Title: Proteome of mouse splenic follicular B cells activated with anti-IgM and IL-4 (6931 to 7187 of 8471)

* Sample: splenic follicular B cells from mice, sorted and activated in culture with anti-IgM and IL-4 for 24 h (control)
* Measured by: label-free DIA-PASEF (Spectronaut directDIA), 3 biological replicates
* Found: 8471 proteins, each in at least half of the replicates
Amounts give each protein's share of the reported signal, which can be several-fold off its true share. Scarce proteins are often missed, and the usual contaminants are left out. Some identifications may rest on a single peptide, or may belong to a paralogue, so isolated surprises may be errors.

6931. P03976 – Ig kappa chain V-II region 17S29.1: 3 ppm
6932. Fbxl14 – F-box/LRR-repeat protein 14 [Q8BID8]: 3 ppm
6933. DSCC1 – Sister chromatid cohesion protein DCC1 [Q14AI0]: 3 ppm
6934. Tfap4 – Q8BHLH domain-containing protein [Q8BWA4]: 3 ppm
6935. Arhgap21 – Rho GTPase-activating protein 21 [Q6DFV3]: 3 ppm
6936. Tnfrsf1b – Tumor necrosis factor receptor superfamily member 1B [P25119]: 3 ppm
6937. Trim8 – E3 ubiquitin-protein ligase TRIM8 [Q99PJ2]: 3 ppm
6938. Cptp – Ceramide-1-phosphate transfer protein [Q8BS40]: 3 ppm
6939. Spns1 – Protein spinster homolog 1 [Q8R0G7]: 3 ppm
6940. Coq10a – A0A1W2P7Coenzyme Q10A [A0A1W2P7G5]: 3 ppm
6941. Polk – DNA polymerase kappa [Q9QUG2]: 3 ppm
6942. Rab31 – Ras-related protein Rab-31 [Q921E2]: 3 ppm
6943. Ppbp – Q9Chemokine subfamily B Cys-X-Cys [Q9EQI5]: 3 ppm
6944. Kdelr1 – ER lumen protein-retaining receptor 1 [Q99JH8]: 3 ppm
6945. Med7 – Mediator of RNA polymerase II transcription subunit 7 [Q9CZB6]: 3 ppm
6946. Q91WD4 – UPF0415 protein C7orf25 homolog: 3 ppm
6947. Creld1 – Protein disulfide isomerase Creld1 [Q91XD7]: 3 ppm
6948. Mettl15 – 12S rRNA N(4)-cytidine methyltransferase METTL15 [Q9DCL4]: 3 ppm
6949. Lrsam1 – E3 ubiquitin-protein ligase LRSAM1 [Q80ZI6]: 3 ppm
6950. Incenp – Inner centromere protein [Q9WU62]: 3 ppm
6951. Q9CQ90 – Uncharacterized protein C9orf85 homolog: 3 ppm
6952. Dusp16 – Q6Dual specificity phosphatase 16 [Q6PCP3]: 3 ppm
6953. Ube3d – E3 ubiquitin-protein ligase E3D [Q8BX13]: 3 ppm
6954. Pigw – Glucosaminyl-phosphatidylinositol-acyltransferase PIGW [Q8C398]: 3 ppm
6955. Tceanc2 – Transcription elongation factor A N-terminal and central domain-containing protein 2 [Q8R2M0]: 3 ppm
6956. Ercc5 – DNA excision repair protein ERCC-5 [P35689]: 3 ppm
6957. Mtfmt – Methionyl-tRNA formyltransferase, mitochondrial [Q9D799]: 3 ppm
6958. Sclt1 – Sodium channel and clathrin linker 1 [G5E861]: 2.9 ppm
6959. Atp23 – Mitochondrial inner membrane protease ATP23 homolog [Q9CWQ3]: 2.9 ppm
6960. Gpatch3 – G patch domain-containing protein 3 [Q8BIY1]: 2.9 ppm
6961. Tmem186 – Transmembrane protein 186 [Q9CR76]: 2.9 ppm
6962. Lins1 – Protein Lines homolog 1 [Q3U1D0]: 2.9 ppm
6963. Arl5a – ADP-ribosylation factor-like protein 5A [Q80ZU0]: 2.9 ppm
6964. Mcm8 – DNA helicase MCM8 [Q9CWV1]: 2.9 ppm
6965. Mad2l2 – Mitotic spindle assembly checkpoint protein MAD2B [Q9D752]: 2.9 ppm
6966. Rnf146 – E3 ubiquitin-protein ligase RNF146 [Q9CZW6]: 2.9 ppm
6967. Slc41a3 – Solute carrier family 41 member 3 [Q921R8]: 2.9 ppm
6968. Cst3 – Cystatin-C [P21460]: 2.9 ppm
6969. Pdzd11 – PDZ domain-containing protein 11 [Q9CZG9]: 2.9 ppm
6970. Rassf7 – Ras association domain-containing protein 7 [Q9DD19]: 2.9 ppm
6971. Cebpzos – Protein CEBPZOS [Q8BTE5]: 2.9 ppm
6972. Sdf4 – 45 kDa calcium-binding protein [Q61112]: 2.9 ppm
6973. Rab3ip – Rab-3A-interacting protein [Q68EF0]: 2.9 ppm
6974. Adat2 – tRNA-specific adenosine deaminase 2 [Q6P6J0]: 2.9 ppm
6975. Trpc2 – Short transient receptor potential channel 2 [Q9R244]: 2.9 ppm
6976. Atg14 – Beclin 1-associated autophagy-related key regulator [Q8CDJ3]: 2.9 ppm
6977. Mrpl33 – Large ribosomal subunit protein bL33m [Q9CQP0]: 2.9 ppm
6978. N4bp2l1 – NEDD4-binding protein 2-like 1 [Q3V2Q8]: 2.9 ppm
6979. Ncoa4 – Nuclear receptor coactivator 4 [Q5U4H9]: 2.9 ppm
6980. Gon7 – EKC/KEOPS complex subunit GON7 [P0C8B4]: 2.9 ppm
6981. Naa80 – N-alpha-acetyltransferase 80 [Q9R123]: 2.9 ppm
6982. Cdc42se1 – CDC42 small effector protein 1 [Q8BHL7]: 2.9 ppm
6983. Cxcr5 – C-X-C chemokine receptor type 5 [Q04683]: 2.9 ppm
6984. Prodh – Proline dehydrogenase 1, mitochondrial [Q9WU79]: 2.9 ppm
6985. Zbtb20 – Zinc finger and BTB domain-containing protein 20 [Q8K0L9]: 2.9 ppm
6986. Jup – Junction plakoglobin [Q02257]: 2.9 ppm
6987. Ppdpf – Pancreatic progenitor cell differentiation and proliferation factor [Q9CR37]: 2.9 ppm
6988. Nt5m – 5'(3')-deoxyribonucleotidase, mitochondrial [Q8VCE6]: 2.9 ppm
6989. Uxs1 – UDP-glucuronic acid decarboxylase 1 [Q91XL3]: 2.9 ppm
6990. Rbm12b1 – RNA-binding protein 12B-A [Q80YR9]: 2.9 ppm
6991. Igf2 – Insulin-like growth factor 2 [P09535]: 2.9 ppm
6992. Skap2 – Src kinase-associated phosphoprotein 2 [Q3UND0]: 2.9 ppm
6993. Gzmb – Granzyme B(G,H) [P04187]: 2.9 ppm
6994. Nek3 – Serine/threonine-protein kinase Nek3 [Q9R0A5]: 2.9 ppm
6995. Midn – Midnolin [Q3TPJ7]: 2.9 ppm
6996. Cd8b – T-cell surface glycoprotein CD8 beta chain [P10300]: 2.9 ppm
6997. Ndc80 – Kinetochore protein NDC80 homolog [Q9D0F1]: 2.9 ppm
6998. Haspin – Serine/threonine-protein kinase haspin [Q9Z0R0]: 2.9 ppm
6999. Lin37 – Protein lin-37 homolog [Q9D8N6]: 2.8 ppm
7000. Mtbp – Mdm2-binding protein [Q8BJS8]: 2.8 ppm
7001. Mafg – Transcription factor MafG [O54790]: 2.8 ppm
7002. B4galt5 – Beta-1,4-galactosyltransferase 5 [Q9JMK0]: 2.8 ppm
7003. Fgd6 – FYVE, RhoGEF and PH domain-containing protein 6 [Q69ZL1]: 2.8 ppm
7004. Erich1 – E9Glutamate rich 1 [E9PY43]: 2.8 ppm
7005. Tet2 – Methylcytosine dioxygenase TET2 [Q4JK59]: 2.8 ppm
7006. Siva1 – Apoptosis regulatory protein Siva [O54926]: 2.8 ppm
7007. Dnajb9 – DnaJ homolog subfamily B member 9 [Q9QYI6]: 2.8 ppm
7008. Tmem256 – Transmembrane protein 256 [Q5F285]: 2.8 ppm
7009. Cemip2 – Cell surface hyaluronidase [Q5FWI3]: 2.8 ppm
7010. Zscan26 – Zinc finger and SCAN domain-containing protein 26 [Q5RJ54]: 2.8 ppm
7011. Nr2c2ap – Nuclear receptor 2C2-associated protein [Q3TV70]: 2.8 ppm
7012. Mfsd3 – Major facilitator superfamily domain-containing protein 3 [Q5U419]: 2.8 ppm
7013. Bad – Bcl2-associated agonist of cell death [Q61337]: 2.8 ppm
7014. Dclre1c – Protein artemis [Q8K4J0]: 2.8 ppm
7015. Slc25a30 – Kidney mitochondrial carrier protein 1 [Q9CR58]: 2.8 ppm
7016. Ankrd26 – Ankyrin repeat domain-containing protein 26 [Q811D2]: 2.8 ppm
7017. Simc1 – SUMO-interacting motif-containing protein 1 [E9Q6E9]: 2.8 ppm
7018. Tcf4 – Transcription factor 4 [Q60722]: 2.8 ppm
7019. Zfyve21 – Zinc finger FYVE domain-containing protein 21 [Q8VCM3]: 2.8 ppm
7020. Ebag9 – Receptor-binding cancer antigen expressed on SiSo cells [Q9D0V7]: 2.8 ppm
7021. Fyb1 – FYN-binding protein 1 [O35601]: 2.8 ppm
7022. Zhx3 – Zinc fingers and homeoboxes protein 3 [Q8C0Q2]: 2.8 ppm
7023. Ankrd46 – Ankyrin repeat domain-containing protein 46 [Q8BTZ5]: 2.8 ppm
7024. Igfbp2 – Insulin-like growth factor-binding protein 2 [P47877]: 2.8 ppm
7025. Slf1 – SMC5-SMC6 complex localization factor protein 1 [Q8R3P9]: 2.8 ppm
7026. Krcc1 – Lysine-rich coiled-coil protein 1 [Q99JT5]: 2.8 ppm
7027. Skap1 – Src kinase-associated phosphoprotein 1 [Q3UUV5]: 2.8 ppm
7028. Rpain – RPA-interacting protein [Q9CWY9]: 2.8 ppm
7029. Shcbp1 – SHC SH2 domain-binding protein 1 [Q9Z179]: 2.8 ppm
7030. Znf609 – Zinc finger protein 609 [Q8BZ47]: 2.8 ppm
7031. Atp1a4 – Sodium/potassium-transporting ATPase subunit alpha-4 [Q9WV27]: 2.8 ppm
7032. Epn3 – Epsin-3 [Q91W69]: 2.8 ppm
7033. Ccr6 – C-C chemokine receptor type 6 [O54689]: 2.8 ppm
7034. Ubxn2b – UBX domain-containing protein 2B [Q0KL01]: 2.8 ppm
7035. Spib – Transcription factor Spi-B [O35906]: 2.8 ppm
7036. Ndst2 – Bifunctional heparan sulfate N-deacetylase/N-sulfotransferase 2 [P52850]: 2.8 ppm
7037. Plscr3 – Phospholipid scramblase 3 [Q9JIZ9]: 2.7 ppm
7038. Wls – Protein wntless homolog [Q6DID7]: 2.7 ppm
7039. Bach1 – Transcription regulator protein BACH1 [P97302]: 2.7 ppm
7040. Sh3tc1 – G3X9SH3 domain and tetratricopeptide repeats 1 [G3X9F6]: 2.7 ppm
7041. Slc35a3 – UDP-N-acetylglucosamine transporter [Q8R1T4]: 2.7 ppm
7042. Mctp2 – Multiple C2 and transmembrane domain-containing protein 2 [Q5RJH2]: 2.7 ppm
7043. Pagr1a – PAXIP1-associated glutamate-rich protein 1A [Q99L02]: 2.7 ppm
7044. Slx4ip – Protein SLX4IP [Q9D7Y9]: 2.7 ppm
7045. Marchf1 – E3 ubiquitin-protein ligase MARCHF1 [Q6NZQ8]: 2.7 ppm
7046. Znf710 – Zinc finger protein 710 [Q3U288]: 2.7 ppm
7047. Chpf2 – Q3Hexosyltransferase [Q3UU43]: 2.7 ppm
7048. Tcf7 – Transcription factor 7 [Q00417]: 2.7 ppm
7049. Smim12 – Small integral membrane protein 12 [Q78RX3]: 2.7 ppm
7050. Thap1 – THAP domain-containing protein 1 [Q8CHW1]: 2.7 ppm
7051. Slc35a1 – CMP-sialic acid transporter [Q61420]: 2.7 ppm
7052. Zbtb3 – Zinc finger and BTB domain-containing protein 3 [Q91X45]: 2.7 ppm
7053. Rpl22l1 – Ribosomal protein eL22-like 1 [Q9D7S7]: 2.7 ppm
7054. Btbd2 – E9BTB (POZ) domain containing 2 [E9PY28]: 2.7 ppm
7055. Klhl24 – Kelch-like protein 24 [Q8BRG6]: 2.7 ppm
7056. Eaf1 – ELL-associated factor 1 [Q9D4C5]: 2.7 ppm
7057. Ralb – Ras-related protein Ral-B [Q9JIW9]: 2.7 ppm
7058. Ranbp6 – Ran-binding protein 6 [Q8BIV3]: 2.7 ppm
7059. Pi4k2b – Phosphatidylinositol 4-kinase type 2-beta [Q8CBQ5]: 2.7 ppm
7060. Ttc19 – Tetratricopeptide repeat protein 19, mitochondrial [Q8CC21]: 2.7 ppm
7061. Airim – AFG2-interacting ribosome maturation factor [Q499E6]: 2.7 ppm
7062. Fancl – E3 ubiquitin-protein ligase FANCL [Q9CR14]: 2.7 ppm
7063. Znf271 – Zinc finger protein 271 [P15620]: 2.7 ppm
7064. Ifnar1 – Interferon alpha/beta receptor 1 [P33896]: 2.7 ppm
7065. Asph – Aspartyl/asparaginyl beta-hydroxylase [Q8BSY0]: 2.7 ppm
7066. Gnb1l – Guanine nucleotide-binding protein subunit beta-like protein 1 [Q9EQ15]: 2.7 ppm
7067. Gde1 – Glycerophosphodiester phosphodiesterase 1 [Q9JL56]: 2.7 ppm
7068. Ctbs – Di-N-acetylchitobiase [Q8R242]: 2.7 ppm
7069. Znf12 – Zinc finger protein 12 [Q7TSI0]: 2.7 ppm
7070. Fignl1 – Fidgetin-like protein 1 [Q8BPY9]: 2.7 ppm
7071. Wdr53 – WD repeat-containing protein 53 [Q9DB94]: 2.7 ppm
7072. Myo7a – Unconventional myosin-VIIa [P97479]: 2.7 ppm
7073. Ank1 – Ankyrin-1 [Q02357]: 2.7 ppm
7074. B3galt4 – Beta-1,3-galactosyltransferase 4 [Q9Z0F0]: 2.7 ppm
7075. Usp37 – Ubiquitin carboxyl-terminal hydrolase 37 [Q8C0R0]: 2.6 ppm
7076. Kctd20 – BTB/POZ domain-containing protein KCTD20 [Q8CDD8]: 2.6 ppm
7077. Slc22a12 – Solute carrier family 22 member 12 [Q8CFZ5]: 2.6 ppm
7078. Vps37c – Vacuolar protein sorting-associated protein 37C [Q8R105]: 2.6 ppm
7079. Ppm1l – Protein phosphatase 1L [Q8BHN0]: 2.6 ppm
7080. Slc50a1 – Sugar transporter SWEET1 [Q9CXK4]: 2.6 ppm
7081. Zbtb45 – Zinc finger and BTB domain-containing protein 45 [Q52KG4]: 2.6 ppm
7082. Zfp36 – mRNA decay activator protein ZFP36 [P22893]: 2.6 ppm
7083. Dph3 – Diphthamide biosynthesis protein 3 [Q8K0W9]: 2.6 ppm
7084. Tmem223 – Transmembrane protein 223 [Q9CQE2]: 2.6 ppm
7085. Bub1 – Mitotic checkpoint serine/threonine-protein kinase BUB1 [O08901]: 2.6 ppm
7086. Maml1 – Mastermind-like protein 1 [Q6T264]: 2.6 ppm
7087. Fut8 – Alpha-(1,6)-fucosyltransferase [Q9WTS2]: 2.6 ppm
7088. Cbx6 – Chromobox protein homolog 6 [Q9DBY5]: 2.6 ppm
7089. Rbmx – RNA-binding motif protein, X chromosome [Q9WV02]: 2.6 ppm
7090. Tubb2b – Tubulin beta-2B chain [Q9CWF2]: 2.6 ppm
7091. Reep4 – Receptor expression-enhancing protein 4 [Q8K072]: 2.6 ppm
7092. Atg9a – Autophagy-related protein 9A [Q68FE2]: 2.6 ppm
7093. Tbx21 – T-box transcription factor TBX21 [Q9JKD8]: 2.6 ppm
7094. Lyrm7 – Complex III assembly factor LYRM7 [Q9DA03]: 2.6 ppm
7095. Xylt2 – Xylosyltransferase 2 [Q9EPL0]: 2.6 ppm
7096. Helq – Helicase POLQ-like [Q2VPA6]: 2.6 ppm
7097. Atxn1 – Ataxin-1 [P54254]: 2.6 ppm
7098. Nt5e – 5'-nucleotidase [Q61503]: 2.6 ppm
7099. Dnm3 – Dynamin-3 [Q8BZ98]: 2.6 ppm
7100. Magi3 – Membrane-associated guanylate kinase, WW and PDZ domain-containing protein 3 [Q9EQJ9]: 2.6 ppm
7101. Csgalnact2 – Chondroitin sulfate N-acetylgalactosaminyltransferase 2 [Q8C1F4]: 2.6 ppm
7102. Themis – Protein THEMIS [Q8BGW0]: 2.6 ppm
7103. Elof1 – Transcription elongation factor 1 homolog [P60003]: 2.6 ppm
7104. Fbxo25 – F-box only protein 25 [Q9D2Y6]: 2.6 ppm
7105. Cep295 – Centrosomal protein of 295 kDa [Q8BQ48]: 2.6 ppm
7106. Rad51c – DNA repair protein RAD51 homolog 3 [Q924H5]: 2.6 ppm
7107. Mrpl54 – Large ribosomal subunit protein mL54 [Q9CPW3]: 2.5 ppm
7108. Zbed4 – Zinc finger BED domain-containing protein 4 [Q80WQ9]: 2.5 ppm
7109. Lpin2 – Phosphatidate phosphatase LPIN2 [Q99PI5]: 2.5 ppm
7110. Alg13 – UDP-N-acetylglucosamine transferase subunit ALG13 [Q9D8C3]: 2.5 ppm
7111. Spop – Speckle-type POZ protein [Q6ZWS8]: 2.5 ppm
7112. Gpr89 – Golgi pH regulator [Q8BS95]: 2.5 ppm
7113. Apoe – Apolipoprotein E [P08226]: 2.5 ppm
7114. Il2ra – Interleukin-2 receptor subunit alpha [P01590]: 2.5 ppm
7115. Gemin2 – Gem-associated protein 2 [Q9CQQ4]: 2.5 ppm
7116. Mrpl52 – Large ribosomal subunit protein mL52 [Q9D0Y8]: 2.5 ppm
7117. Gpr180 – Integral membrane protein GPR180 [Q8BPS4]: 2.5 ppm
7118. Rgs18 – Regulator of G-protein signaling 18 [Q99PG4]: 2.5 ppm
7119. Abcb1b – ATP-dependent translocase ABCB1 [P06795]: 2.5 ppm
7120. Mob3c – MOB kinase activator 3C [Q8BJG4]: 2.5 ppm
7121. Mlx – Max-like protein X [O08609]: 2.5 ppm
7122. Eif4e3 – Eukaryotic translation initiation factor 4E type 3 [Q9DBB5]: 2.5 ppm
7123. Clk4 – Dual specificity protein kinase CLK4 [O35493]: 2.5 ppm
7124. Rnf4 – E3 ubiquitin-protein ligase RNF4 [Q9QZS2]: 2.5 ppm
7125. Lysmd3 – LysM and putative peptidoglycan-binding domain-containing protein 3 [Q99LE3]: 2.5 ppm
7126. Bmal1 – Basic helix-loop-helix ARNT-like protein 1 [Q9WTL8]: 2.5 ppm
7127. Mtg2 – A2Mitochondrial ribosome associated GTPase 2 [A2AFK4]: 2.5 ppm
7128. Zdhhc7 – Palmitoyltransferase ZDHHC7 [Q91WU6]: 2.5 ppm
7129. Saraf – Store-operated calcium entry-associated regulatory factor [Q8R3Q0]: 2.5 ppm
7130. Sbk1 – Serine/threonine-protein kinase SBK1 [Q8QZX0]: 2.5 ppm
7131. Slc37a4 – A0A1L1Solute carrier family 37 (glucose-6-phosphate transporter), member 4 [A0A1L1SUI3]: 2.5 ppm
7132. Znf414 – Zinc finger protein 414 [Q9DCK4]: 2.5 ppm
7133. Rab5if – GEL complex subunit OPTI [Q9CQT9]: 2.5 ppm
7134. Tpgs1 – Tubulin polyglutamylase complex subunit 1 [Q99MS8]: 2.5 ppm
7135. Edaradd – Ectodysplasin-A receptor-associated adapter protein [Q8VHX2]: 2.5 ppm
7136. Rfwd3 – E3 ubiquitin-protein ligase RFWD3 [Q8CIK8]: 2.5 ppm
7137. Xdh – Xanthine dehydrogenase/oxidase [Q00519]: 2.5 ppm
7138. Sesn1 – Sestrin-1 [P58006]: 2.5 ppm
7139. Ggta1 – N-acetyllactosaminide alpha-1,3-galactosyltransferase [P23336]: 2.5 ppm
7140. Sec22a – Vesicle-trafficking protein SEC22a [Q8BH47]: 2.5 ppm
7141. Spata2l – Spermatogenesis-associated protein 2-like protein [Q8BNN1]: 2.5 ppm
7142. Sh2b3 – SH2B adapter protein 3 [O09039]: 2.5 ppm
7143. Cox10 – Protoheme IX farnesyltransferase, mitochondrial [Q8CFY5]: 2.5 ppm
7144. Tlr4 – Toll-like receptor 4 [Q9QUK6]: 2.5 ppm
7145. Prxl2b – Prostamide/prostaglandin F synthase [Q9DB60]: 2.5 ppm
7146. Pim1 – Serine/threonine-protein kinase pim-1 [P06803]: 2.5 ppm
7147. Mbtps1 – Membrane-bound transcription factor site-1 protease [Q9WTZ2]: 2.5 ppm
7148. Smim8 – Small integral membrane protein 8 [Q9CQQ0]: 2.4 ppm
7149. Mbip – MAP3K12-binding inhibitory protein 1 [Q99LQ1]: 2.4 ppm
7150. Nek4 – Serine/threonine-protein kinase Nek4 [Q9Z1J2]: 2.4 ppm
7151. Scarb1 – Scavenger receptor class B member 1 [Q61009]: 2.4 ppm
7152. Dlg3 – Disks large homolog 3 [P70175]: 2.4 ppm
7153. Tmem59 – Transmembrane protein 59 [Q9QY73]: 2.4 ppm
7154. Ube2c – Ubiquitin-conjugating enzyme E2 C [Q9D1C1]: 2.4 ppm
7155. Cerk – Ceramide kinase [Q8K4Q7]: 2.4 ppm
7156. Frs2 – Fibroblast growth factor receptor substrate 2 [Q8C180]: 2.4 ppm
7157. Fam210b – Protein FAM210B, mitochondrial [Q9D8B6]: 2.4 ppm
7158. Cenatac – Centrosomal AT-AC splicing factor [Q4VA36]: 2.4 ppm
7159. Tepsin – AP-4 complex accessory subunit Tepsin [Q3U3N6]: 2.4 ppm
7160. Vps54 – Vacuolar protein sorting-associated protein 54 [Q5SPW0]: 2.4 ppm
7161. Zgrf1 – 5'-3' DNA helicase ZGRF1 [Q0VGT4]: 2.4 ppm
7162. Amd2/Amd1 – S-adenosylmethionine decarboxylase proenzyme 2 [D3Z6H8]: 2.4 ppm
7163. Gipc3 – PDZ domain-containing protein GIPC3 [Q8R5M0]: 2.4 ppm
7164. Mpo – Myeloperoxidase [P11247]: 2.4 ppm
7165. Gfod1 – Glucose-fructose oxidoreductase domain-containing protein 1 [Q3UHD2]: 2.4 ppm
7166. Kif22 – Kinesin-like protein KIF22 [Q3V300]: 2.4 ppm
7167. Tmem94 – Transmembrane protein 94 [Q7TSH8]: 2.4 ppm
7168. Efcab14 – EF-hand calcium-binding domain-containing protein 14 [Q8BGQ6]: 2.4 ppm
7169. Bscl2 – Seipin [Q9Z2E9]: 2.4 ppm
7170. Pxmp4 – Peroxisomal membrane protein 4 [Q9JJW0]: 2.4 ppm
7171. Cuedc2 – CUE domain-containing protein 2 [Q9CXX9]: 2.4 ppm
7172. Phc1 – Polyhomeotic-like protein 1 [Q64028]: 2.4 ppm
7173. Itgax – Integrin alpha-X [Q9QXH4]: 2.4 ppm
7174. Sla – Src-like-adapter [Q60898]: 2.4 ppm
7175. Edem1 – ER degradation-enhancing alpha-mannosidase-like protein 1 [Q925U4]: 2.4 ppm
7176. Leng1 – Leukocyte receptor cluster member 1 homolog [Q9DB98]: 2.4 ppm
7177. Hdac9 – Histone deacetylase 9 [Q99N13]: 2.4 ppm
7178. B4galt7 – Beta-1,4-galactosyltransferase 7 [Q8R087]: 2.4 ppm
7179. Tanc2 – Protein TANC2 [A2A690]: 2.4 ppm
7180. Ermard – B9DUF4209 domain-containing protein [B9EKF9]: 2.4 ppm
7181. Derl3 – Derlin-3 [Q9D8K3]: 2.4 ppm
7182. Zbed3 – Zinc finger BED domain-containing protein 3 [Q9D0L1]: 2.4 ppm
7183. Rnf130 – E3 ubiquitin-protein ligase RNF130 [Q8VEM1]: 2.4 ppm
7184. Fkrp – Ribitol 5-phosphate transferase FKRP [Q8CG64]: 2.4 ppm
7185. Nusap1 – Nucleolar and spindle-associated protein 1 [Q9ERH4]: 2.3 ppm
7186. Mllt11 – Protein AF1q [P97783]: 2.3 ppm
7187. Tp53 – Cellular tumor antigen p53 [P02340]: 2.3 ppm